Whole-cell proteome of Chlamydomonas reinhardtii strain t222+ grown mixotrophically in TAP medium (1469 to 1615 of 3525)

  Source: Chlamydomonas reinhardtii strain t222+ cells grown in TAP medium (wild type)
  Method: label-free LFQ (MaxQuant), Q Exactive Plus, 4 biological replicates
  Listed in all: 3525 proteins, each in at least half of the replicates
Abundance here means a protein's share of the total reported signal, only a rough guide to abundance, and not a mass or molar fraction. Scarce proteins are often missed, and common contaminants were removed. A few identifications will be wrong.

  CHLRE_10g459400v5 (//unknown protein//)  50 ppm
  FAP208 (Ankyrin Repeat Flagellar Associated Protein 208___(1 of 1) K13118 - protein DGCR14 (DGCR14))  50 ppm
  CHLRE_12g548000v5 ((1 of 1) K14550 - U3 small nucleolar RNA-associated protein 10 (UTP10, HEATR1))  50 ppm
  CHLRE_13g585100v5 ((1 of 3) PF00790 - VHS domain (VHS))  50 ppm
  EFH7 (EF-hand Calcium binding protein___(1 of 1) PTHR12294 - EF HAND DOMAIN FAMILY A1,A2-RELATED)  50 ppm
  CHLRE_16g658075v5 ((1 of 2) K01515 - ADP-ribose pyrophosphatase (nudF))  50 ppm
  SBE2 (Starch Branching Enzyme___(1 of 3) 2.4.1.18 - 1,4-alpha-glucan branching enzyme / Glycogen branching enzyme)  49 ppm
  PDO2 (Protein disulfide oxidoreductase___(1 of 3) PTHR13887 - GLUTATHIONE S-TRANSFERASE KAPPA)  49 ppm
  CHLRE_11g467755v5 (Extended short-chain dehydrogenase___(1 of 3) PTHR15020//PTHR15020:SF11 - FLAVIN REDUCTASE-RELATED // UPF0659 PROTEIN YMR090W)  49 ppm
  EIF6 (Eukaryotic translation initiation factor 6___(1 of 1) K03264 - translation initiation factor 6 (EIF6))  49 ppm, found in 3 of 4
  ARS10 (Arylsulfatase___(1 of 19) 3.1.6.1 - Arylsulfatase / Sulfatase)  49 ppm
  ALD2 (Aldehyde dehydrogenase___(1 of 1) PTHR11699//PTHR11699:SF25 - ALDEHYDE DEHYDROGENASE-RELATED // ALDEHYDE DEHYDROGENASE-LIKE PROTEIN YHR039C-RELATED)  49 ppm
  TEF24 (LrgB-like protein___(1 of 1) PTHR30249//PTHR30249:SF0 - PUTATIVE SEROTONIN TRANSPORTER // PLASTIDAL GLYCOLATE/GLYCERATE TRANSLOCATOR 1, CHLOROPLASTIC)  49 ppm
  PAN3 (Pantothenate synthetase___(1 of 1) 6.3.2.1 - Pantoate--beta-alanine ligase (AMP-forming) / Pantothenate synthetase)  49 ppm
  CHLRE_10g458550v5 ((1 of 1) PTHR33449//PTHR33449:SF1 - FAMILY NOT NAMED // NUCLEOID-ASSOCIATED PROTEIN YBAB)  49 ppm
  CHLRE_16g685901v5 ((1 of 1) K18423 - exportin-2 (importin alpha re-exporter) (CSE1, CAS, XPO2))  49 ppm
  PYR4 (Dihydroorotase dehydrogenase___(1 of 1) 1.3.5.2)  49 ppm
  CHLRE_16g682750v5 (//unknown protein//)  49 ppm
  CHLRE_10g432900v5 (Aldo/keto reductase___(1 of 3) 1.1.1.2)  49 ppm
  CHLRE_04g217933v5 (//unknown protein//)  49 ppm
  MOL1 (Molybdenum cofactor carrier protein)  49 ppm
  CHLRE_15g641000v5 ((1 of 1) KOG0864 - Ran-binding protein RANBP1 and related RanBD domain proteins)  48 ppm
  PBE1 (20S proteasome beta subunit E, type beta 5___(1 of 1) K02737 - 20S proteasome subunit beta 5 (PSMB5))  48 ppm
  PMK  48 ppm
  VPS35 (Subunit of Retromer complex___(1 of 1) K18468 - vacuolar protein sorting-associated protein 35 (VPS35))  48 ppm
  CHLRE_01g050550v5 ((1 of 1) PF09360 - Iron-binding zinc finger CDGSH type (zf-CDGSH))  48 ppm
  CDPK8 (Calcium/calmodulin-dependent protein kinase___(1 of 1) K04515 - calcium/calmodulin-dependent protein kinase (CaM kinase) II (CAMK2))  48 ppm
  CHLRE_01g023787v5 ((1 of 3) PTHR19211:SF15 - ATP-BINDING CASSETTE SUB-FAMILY F MEMBER 2)  48 ppm
  PF16 (Central pair associated protein___(1 of 2) PTHR23314 - SPERM-ASSOCIATED ANTIGEN 6 ARMADILLO REPEAT-CONTAINING)  48 ppm
  CHLRE_06g308950v5 ((1 of 2) KOG1792 - Reticulon)  48 ppm
  GDH1 (Glutamate dehydrogenase___(1 of 2) 1.4.1.3)  48 ppm
  CHLRE_13g578100v5 ((1 of 1) K14310 - nuclear pore complex protein Nup205 (NUP205, NUP192))  48 ppm
  CHLRE_16g689871v5 (isoleucine--tRNA ligase)  48 ppm
  CHLRE_06g304800v5 ((1 of 1) PTHR11216//PTHR11216:SF61 - EH DOMAIN // GH06923P)  48 ppm
  CPLD4 (Putative Inositol-phosphate phosphatase___(1 of 1) 3.1.3.15 - Histidinol-phosphatase)  48 ppm
  DRC7 (Nexin-dynein regulatory complex 7___(1 of 1) PTHR35249:SF1 - COILED-COIL DOMAIN-CONTAINING PROTEIN LOBO)  48 ppm
  ARD1 (Aci-reductone dioxygenase___(1 of 1) 1.13.11.54)  48 ppm
  GRX1 (Glutaredoxin, CPYC type___(1 of 2) K03676 - glutaredoxin 3 (grxC, GLRX, GLRX2))  47 ppm
  SRS6 (Serine/arginine-rich pre-mRNA splicing factor___(1 of 2) K12900 - FUS-interacting serine-arginine-rich protein 1 (FUSIP1))  47 ppm
  CHLRE_01g007774v5 ((1 of 18) KOG4172 - Predicted E3 ubiquitin ligase)  47 ppm
  HLM25 (Histone-lysine N-methyltransferase___(1 of 21) PTHR12197 - SET AND MYND DOMAIN CONTAINING)  47 ppm
  ISA1 (isoamylase, starch debranching enzyme___(1 of 1) PTHR10357:SF169 - ISOAMYLASE 1, CHLOROPLASTIC)  47 ppm
  RFS1 (Riboflavin synthase___(1 of 1) 2.5.1.9 - Riboflavin synthase)  47 ppm
  NUDC1 (Nuclear distribution/movement family protein___(1 of 2) KOG2265 - Nuclear distribution protein NUDC)  47 ppm
  CHLRE_03g167250v5 ((1 of 1) PF05673 - Protein of unknown function (DUF815) (DUF815))  47 ppm
  CHLRE_03g206450v5 (//unknown protein//)  47 ppm
  CPL12 (glyoxylase family protein___(1 of 1) K08234 - glyoxylase I family protein (yaeR))  47 ppm
  TSM2 (Methionyl-tRNA synthetase___(1 of 1) PTHR11946//PTHR11946:SF89 - ISOLEUCYL, LEUCYL, TYROSYL, VALYL AND METHIONYL-TRNA SYNTHETASES // METHIONYL-TRNA SYNTHETASE)  47 ppm
  CHLRE_16g684750v5 ((1 of 1) 1.1.1.307 - D-xylose reductase)  46 ppm
  FAP214 (Flagellar Associated Protein 214___(1 of 4) 3.1.1.4 - Phospholipase A(2) / Phospholipase A2)  46 ppm
  CHLRE_12g502200v5 ((1 of 1) K03240 - translation initiation factor eIF-2B subunit epsilon (EIF2B5))  46 ppm
  CHLRE_06g283200v5 (SET domain-containing protein)  46 ppm
  CHLRE_01g058886v5 (Uncharacterized protein)  46 ppm
  TRPA1 (Tryptophan synthetase alpha subunit___(1 of 1) 4.1.2.8//4.2.1.20 - Indole-3-glycerol-phosphate lyase / TSA // Tryptophan synthase / Tryptophan synthetase)  46 ppm
  FAP346 (FAS Domain Flagellar Associated Protein 346___(1 of 10) PTHR10900 - PERIOSTIN-RELATED)  46 ppm
  CHLREDRAFT_24358 (Tektin)  46 ppm
  CHLRE_11g467712v5 ((1 of 19) PF00686 - Starch binding domain (CBM_20))  46 ppm
  CHLRE_10g439550v5 ((1 of 3) PTHR23354 - NUCLEOLAR PROTEIN 7/ESTROGEN RECEPTOR COACTIVATOR-RELATED)  46 ppm
  CHLRE_10g461000v5 ((1 of 1) K14772 - U3 small nucleolar RNA-associated protein 20 (UTP20))  46 ppm
  GRX2 (Glutaredoxin, CPYC type___(1 of 2) K03676 - glutaredoxin 3 (grxC, GLRX, GLRX2))  46 ppm
  CHLRE_06g278097v5 (putative mRNA export protein___(1 of 1) K14298 - mRNA export factor (RAE1, GLE2))  46 ppm
  CHLRE_06g261700v5 ((1 of 1) K14815 - mRNA turnover protein 4 (MRT4))  46 ppm
  PRO1 (Profilin___(1 of 1) K05759 - profilin (PFN))  46 ppm
  AMA3 (Alpha-amylase___(1 of 3) K01176 - alpha-amylase (E3.2.1.1, amyA, malS))  46 ppm
  CLPR4 (inactive subunit of chloroplast ClpP complex___(1 of 3) PTHR10381//PTHR10381:SF24 - ATP-DEPENDENT CLP PROTEASE PROTEOLYTIC SUBUNIT // SUBFAMILY NOT NAMED)  46 ppm
  SRP72 (Subunit of the Signal Recognition Particle___(1 of 1) K03108 - signal recognition particle subunit SRP72 (SRP72))  46 ppm
  CHLRE_16g672041v5 ((1 of 1) 2.1.1.228 - tRNA (guanine(37)-N(1))-methyltransferase / tRNA-(N(1)G37) methyltransferase)  46 ppm
  CHLRE_16g680454v5 ((1 of 8) PF13417 - Glutathione S-transferase, N-terminal domain (GST_N_3))  46 ppm
  AAT2 (Alanine aminotransferase___(1 of 1) K00814 - alanine transaminase (GPT, ALT))  46 ppm
  CHLRE_02g112150v5 (Phospholipase B-like)  46 ppm
  NUO21 (NADH:ubiquinone oxidoreductase 13 kDa subunit___(1 of 1) PF10785 - NADH-ubiquinone oxidoreductase complex I, 21 kDa subunit (NADH-u_ox-rdase))  46 ppm
  CHLRE_12g549350v5 (//unknown protein//)  45 ppm
  CHLRE_36g759647v5 ((1 of 3) 3.1.3.24 - Sucrose-phosphate phosphatase / Sucrose-6-phosphate phosphatase)  45 ppm
  CHLRE_06g294450v5 (Aldo/keto reductase___(1 of 1) PTHR11732//PTHR11732:SF150 - ALDO/KETO REDUCTASE // SUBFAMILY NOT NAMED)  45 ppm
  CHLRE_13g586050v5 ((1 of 1) PTHR24104:SF13 - HALOACID DEHALOGENASE-LIKE HYDROLASE FAMILY PROTEIN)  45 ppm
  NAR1.2 (Inorganic carbon channel localized at chloroplast membrane___(1 of 6) PTHR30520//PTHR30520:SF0 - FORMATE TRANSPORTER-RELATED // FORMATE TRANSPORTER 1-RELATED)  45 ppm
  CHLRE_02g145100v5 (Calcium-transporting ATPase)  45 ppm
  CHLRE_12g551900v5 (Uncharacterized protein)  45 ppm
  LCI11B (Low-CO2-inducible membrane protein___(1 of 10) PF01062 - Bestrophin, RFP-TM, chloride channel (Bestrophin))  45 ppm
  PHC22 (Pherophorin-chlamydomonas homolog 22___(1 of 70) PF12499 - Pherophorin (DUF3707))  45 ppm
  CHLRE_09g390604v5 (//unknown protein//)  45 ppm
  CHLRE_17g720450v5 ((1 of 36) PTHR18937 - STRUCTURAL MAINTENANCE OF CHROMOSOMES SMC FAMILY MEMBER)  44 ppm
  VLE1 (Sporangin___(1 of 13) 3.4.21.62 - Subtilisin)  44 ppm
  FAP352 (Flagellar Associated Protein 352___(1 of 1) K08293 - mitogen-activated protein kinase)  44 ppm
  HPAT3 (Hydroxyproline O-arabinosyl transferase 3)  44 ppm
  NIC7 (Quinolinate synthetase A___(1 of 1) 2.5.1.72 - Quinolinate synthase / Quinolinate synthetase)  44 ppm
  CHLRE_09g408851v5 (Uncharacterized protein)  44 ppm
  CHLRE_15g640250v5 ((1 of 1) K07562 - nonsense-mediated mRNA decay protein 3 (NMD3))  44 ppm
  CHLRE_06g281150v5 (//unknown protein//)  44 ppm
  DII1 (Flagellar inner arm dynein light chain p28___(1 of 1) K10410 - dynein light intermediate chain, axonemal (DNALI))  44 ppm
  CHLRE_12g549450v5 ((1 of 1) 3.7.1.5 - Acylpyruvate hydrolase)  44 ppm
  KIN13-1 (Kinesin motor protein___(1 of 1) K10393 - kinesin family member 2/24 (KIF2_24, MCAK))  44 ppm
  FAP272 (Flagellar Associated Protein 272 similar to calmodulin___(1 of 1) PTHR23050//PTHR23050:SF190 - CALCIUM BINDING PROTEIN // SUBFAMILY NOT NAMED)  44 ppm
  CHLRE_05g234651v5 ((1 of 2) PTHR11122:SF12 - ALDOSE 1-EPIMERASE FAMILY PROTEIN)  44 ppm
  FKB16-8 (Peptidyl-prolyl cis-trans isomerase, FKBP-type___(1 of 14) KOG0544 - FKBP-type peptidyl-prolyl cis-trans isomerase)  44 ppm
  CHLRE_11g467647v5 ((1 of 1) K12179 - COP9 signalosome complex subunit 6 (COPS6, CSN6))  44 ppm
  CHLRE_07g356850v5 ((1 of 7) PF00582 - Universal stress protein family (Usp))  44 ppm
  CHLRE_07g347050v5 (EF-hand domain-containing protein)  44 ppm
  CHLRE_04g221550v5 (FAD-dependent oxidoreductase___(1 of 3) 5.5.1.19 - Lycopene beta-cyclase)  44 ppm
  OPR35 (OctotricoPeptide Repeat Protein___(1 of 85) PTHR21228 - FAST LEU-RICH DOMAIN-CONTAINING)  44 ppm
  CHLRE_03g161800v5 ((1 of 1) K14572 - midasin (MDN1, REA1))  43 ppm
  CHLRE_17g742450v5 (Similar to Glutathione S-Transferase___(1 of 6) K00799 - glutathione S-transferase (GST, gst))  43 ppm
  CHLRE_03g199300v5 (Activator of Hsp90 ATPase AHSA1-like N-terminal domain-containing protein)  43 ppm
  CSE19 (Uncharacterized protein)  43 ppm
  CHLRE_06g297750v5 (SF3A3 splicing factor 3a, subunit 3___(1 of 1) K12827 - splicing factor 3A subunit 3 (SF3A3, SAP61, PRP9))  43 ppm
  CHLREDRAFT_190403 (Mitochondrial cardiolipin hydrolase)  43 ppm
  HIS4  43 ppm
  IFT56 (Intraflagellar Transport Protein 56___(1 of 1) PTHR14781//PTHR14781:SF0 - UNCHARACTERIZED // TETRATRICOPEPTIDE REPEAT PROTEIN 26)  43 ppm
  CHLRE_09g388500v5 ((1 of 12) PF09273 - Rubisco LSMT substrate-binding (Rubis-subs-bind))  43 ppm
  RSP2 (Flagellar radial spoke protein 2)  43 ppm
  CHLRE_06g257850v5 (Phosphoprotein phosphatase 2C-related___(1 of 2) PTHR12320//PTHR12320:SF7 - PROTEIN PHOSPHATASE 2C // PROTEIN PHOSPHATASE 2C 26-RELATED)  43 ppm
  ATG16 (Autophagy related___(1 of 1) PTHR19878 - AUTOPHAGY PROTEIN 16-LIKE)  43 ppm
  PRMT5 (Protein-/Histone-arginine N-methyltransferase___(1 of 1) K02516 - protein arginine N-methyltransferase 5 (PRMT5, HSL7))  43 ppm
  TRXH1 (Thioredoxin h2, cytosolic___(1 of 8) K03671 - thioredoxin 1 (trxA))  43 ppm
  MMP3 (Matrix metalloproteinase___(1 of 37) 3.4.24.38 - Gametolysin / Lysin)  43 ppm
  NUOB12 (NADH-ubiquinone oxidoreductase B12 subunit___(1 of 1) PTHR15082:SF2 - NADH DEHYDROGENASE)  43 ppm
  CYN40 (Cyclophilin___(1 of 2) K05864 - peptidyl-prolyl isomerase D)  42 ppm
  CPL8 (Conserved in the Plant Lineage___(1 of 1) PTHR13343//PTHR13343:SF16 - CREG1 PROTEIN // SUBFAMILY NOT NAMED)  42 ppm
  DAW1 (Outer Arm Dynein-IFT adaptor___(1 of 1) PTHR22847//PTHR22847:SF464 - WD40 REPEAT PROTEIN // DYNEIN ASSEMBLY FACTOR WITH WDR REPEAT DOMAINS 1)  42 ppm
  PRPS21 (Chloroplast ribosomal protein S21)  42 ppm
  CHLRE_17g737050v5 ((1 of 1) PTHR22957//PTHR22957:SF287 - TBC1 DOMAIN FAMILY MEMBER GTPASE-ACTIVATING PROTEIN // SUBFAMILY NOT NAMED)  42 ppm
  CHLRE_13g576760v5 ((1 of 6) PTHR14154//PTHR14154:SF5 - UPF0041 BRAIN PROTEIN 44-RELATED // EARLY LIGHT-INDUCED PROTEIN 1, CHLOROPLASTIC-RELATED)  42 ppm
  ROC104 (Rhythm of Chloroplast 104___(1 of 55) 2.7.12.1 - Dual-specificity kinase)  42 ppm
  BTA1 (Diacylglyceryl-N,N,N-trimethylhomoserine synthesis protein___(1 of 1) K13621 - betaine lipid synthase (BTA1))  42 ppm
  CHLRE_12g538500v5 ((1 of 1) K14546 - U3 small nucleolar RNA-associated protein 5 (UTP5, WDR43))  42 ppm
  CHLRE_16g677205v5 ((1 of 4) PF00207 - Alpha-2-macroglobulin family (A2M))  42 ppm
  CHLRE_02g074511v5 ((1 of 2) PTHR10288//PTHR10288:SF145 - KH DOMAIN CONTAINING RNA BINDING PROTEIN // P-ELEMENT SOMATIC INHIBITOR, ISOFORM C)  42 ppm
  SRP54  42 ppm
  EIF2BD (eIF-2B delta subunit___(1 of 1) K03680 - translation initiation factor eIF-2B subunit delta (EIF2B4))  42 ppm
  DNJ6 (DnaJ-like protein___(1 of 1) PF00226//PF14308 - DnaJ domain (DnaJ) // X-domain of DnaJ-containing (DnaJ-X))  42 ppm
  LKHA4 (Leukotriene A-4 hydrolase___(1 of 1) 3.3.2.6 - Leukotriene-A(4) hydrolase / LTA-4 hydrolase)  42 ppm
  CHLRE_06g252850v5 (//unknown protein//)  42 ppm
  CHLRE_06g251000v5 (//unknown protein//)  42 ppm
  SE (predicted protein___(1 of 1) PTHR13165 - ARSENITE-RESISTANCE PROTEIN 2)  42 ppm
  CHLRE_08g375550v5 (Methyltransferase type 11 domain-containing protein)  42 ppm
  NUOB8 (NADH:ubiquinone oxidoreductase 11 kDa subunit___(1 of 1) K03946 - NADH dehydrogenase (ubiquinone) 1 alpha subcomplex subunit 2 (NDUFA2))  42 ppm
  DHC9 (Axonemal inner arm dynein heavy chain, dynein c (monomeric)___(1 of 4) PTHR10676:SF242 - DYNEIN HEAVY CHAIN 3, AXONEMAL)  42 ppm
  CHLRE_06g296500v5 ((1 of 1) PF01753//PF07719 - MYND finger (zf-MYND) // Tetratricopeptide repeat (TPR_2))  41 ppm
  CHLRE_07g330300v5 ((1 of 2) K14411 - RNA-binding protein Musashi (MSI))  41 ppm
  rpoB2 (DNA-directed RNA polymerase subunit beta C-terminal section)  41 ppm
  LDH1 (D-lactate dehydrogenase___(1 of 1) 1.1.1.28 - D-lactate dehydrogenase / D-lactic dehydrogenase)  41 ppm
  ADH7 (Alcohol dehydrogenase___(1 of 3) 1.1.1.2)  41 ppm
  SPAG1 (Dynein assembly factor SPAG1___(1 of 1) PF00515//PF07719//PF13414//PF13877)  41 ppm
  PCN1 (Proliferating cell nuclear antigen homolog___(1 of 1) K04802 - proliferating cell nuclear antigen (PCNA))  41 ppm
  BSD1 (3-beta hydroxysteroid dehydrogenase___(1 of 2) K07748 - sterol-4alpha-carboxylate 3-dehydrogenase (decarboxylating) (E1.1.1.170, NSDHL, ERG26))  41 ppm
  CHLRE_09g400627v5 (//unknown protein//)  41 ppm
  CHLRE_09g391949v5 ((1 of 1) PTHR23139//PTHR23139:SF61 - RNA-BINDING PROTEIN // SUBFAMILY NOT NAMED)  41 ppm